**PP_0570 (Extracellular protein, putative), Pseudomonas putida**

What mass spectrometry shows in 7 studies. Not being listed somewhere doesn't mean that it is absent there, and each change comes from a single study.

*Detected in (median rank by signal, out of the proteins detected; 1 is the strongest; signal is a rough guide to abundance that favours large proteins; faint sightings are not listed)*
• cultured cells: #410 of 1800 (6 studies, 230 to 560)

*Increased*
• Pseudomonas putida KT2440 wild-type strain cultures | acetate vs glucose as carbon source | 2.1× (n=3)
• Pseudomonas putida KT2440 engineered strain 2595 | 48 h vs 8 h in deepwell plates | 1.7× (n=3)
• Pseudomonas putida KT2440 isoprenol-producing CRISPRi strains | CRISPRi of PP_0812, PP_0815 vs control strain | 8.4× (n=3)

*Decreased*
• engineered Pseudomonas putida KT2440 strain 2162 cells | gacA deletion vs parent strain | 6.1× (n=4)
• cells of engineered Pseudomonas putida KT2440 strains | evolved strain LSM1 vs parental strain JE3692, both in glucose minimal medium | 2.1× (n=4)
• genome-reduced Pseudomonas putida KT2440 SEM1.4 cells grown on acetate minimal medium | acetate-evolved clone vs parental strain, both grown in 100 mM acetate | 270× (n=4)
• genome-reduced Pseudomonas putida KT2440 SEM1.4 cells grown on acetate minimal medium | gacA E197K and fabB L77P double mutant vs parental strain, both grown in 100 mM acetate | 190× (n=4)